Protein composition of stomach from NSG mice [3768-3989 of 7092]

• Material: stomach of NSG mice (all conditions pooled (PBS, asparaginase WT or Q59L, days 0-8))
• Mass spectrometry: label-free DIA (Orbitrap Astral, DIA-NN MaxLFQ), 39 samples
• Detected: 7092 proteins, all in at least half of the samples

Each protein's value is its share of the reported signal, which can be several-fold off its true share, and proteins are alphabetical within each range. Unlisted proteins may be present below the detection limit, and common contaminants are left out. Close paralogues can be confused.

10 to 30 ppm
• Aars2
• Abhd5
• Abraxas2
• Actr1b
• Adh6a
• Agpat1
• Agpat2
• Akap13
• Alg2
• Amfr
• Anapc2
• Ankrd13a
• Ankrd44
• Aplp2
• Arf2
• Arhgef17
• Armt1
• Ascc2
• Atg5
• Atp7a
• Atpaf2
• Bcap29
• Bloc1s4
• Bpgm
• Bpnt2
• Brd4
• C2cd5
• Capn6
• Caskin2
• Ccdc50
• Ccdc90b
• Cct6b
• Cd34
• Cdc42ep4
• Cdk9
• Champ1
• Chchd7
• Chkb
• Clcc1
• Clptm1
• Cox18
• Cpa4
• Creld2
• Ctnna2
• Cttnbp2nl
• Cux1
• Cyb5r1
• Cybc1
• D17h6s53e
• Dcp1a
• Ddx18
• Ddx50
• Dennd1a
• Dennd6a
• Denr
• Dmac2l
• Dmxl1
• Dnase2
• Dock5
• Eef2k
• Elp3
• Exosc8
• Faah
• Fads3
• Fcgrt
• Fermt3
• Fgd4
• Fgd5
• Fggy
• Gadd45gip1
• Gatad2a
• Gatm
• Glmp
• Golph3l
• Gpat3
• Grsf1
• Hcfc2
• Hexa
• Hgh1
• Hikeshi
• Hmox1
• Hook1
• Hpgd
• Ina
• Ints3
• Irf3
• Itga9
• Iws1
• Kctd10
• Kif11
• Krr1
• Lig3
• Limch1
• Llgl1
• Lpar1
• Luc7l
• Lyplal1
• Man1a2
• Mapk9
• Mark3
• Mcmbp
• Mmrn2
• Mrpl11
• Mrpl16
• Mrpl17
• Mrpl2
• Mrpl3
• Mrps21
• Mrps31
• Mthfsl
• Mtpap
• Mtus1
• Naa35
• Naaa
• Nbeal1
• Ncoa5
• Ndel1
• Nectin2
• Nfkb1
• Nfxl1
• Nudcd3
• Nxf1
• Oasl2
• Osbpl3
• Ovca2
• Padi2
• Pak4
• Pam16
• Paqr5
• Parg
• Parp12
• Pcsk6
• Pde4dip
• Pdpk1
• Pelp1
• Pex39
• Pik3c2g
• Pik3r4
• Pla2g15
• Plcg1
• Pld4
• Plekha5
• Pltp
• Polr1c
• Polrmt
• Ppm1k
• Ppp2r5b
• Ppwd1
• Pqbp1
• Prkab1
• Prpf38b
• Psmg1
• Pycard
• Qsox1
• Rab11fip1
• Rab34
• Rabgef1
• Rabl6
• Rad21
• Ralb
• Ralbp1
• Rasa1
• Rasa3
• Raver1
• Rbm22
• Rbm27
• Rps5
• Rptor
• Rtf2
• Sccpdh
• Sel1l
• Sephs2
• Sepsecs
• Septin10
• Serpinb6b
• Sh3bp1
• Siglec1
• Sirt5
• Slc25a16
• Slc7a8
• Slc8a1
• Snrk
• Sowahc
• Spta1
• Strip1
• Sts
• Stx8
• Sugp1
• Sympk
• Tapbp
• Tbc1d1
• Tbc1d15
• Tbc1d17
• Tbc1d24
• Tbc1d2b
• Tbcel
• Tcirg1
• Tle5
• Tmco1
• Tmem97
• Tmod1
• Tmsb15b1
• Tor1aip2
• Tor3a
• Trp53rka
• Try5/Try4
• Tssc4
• Txlna
• Ube2h
• Ube3c
• Ubl3
• Ubp1
• Ubxn6
• Wars2
• Washc4
• Wfs1
• Xkr4
• Xrn1
• Zc3h18
• Zfand1
• Znfx1
• Zpr1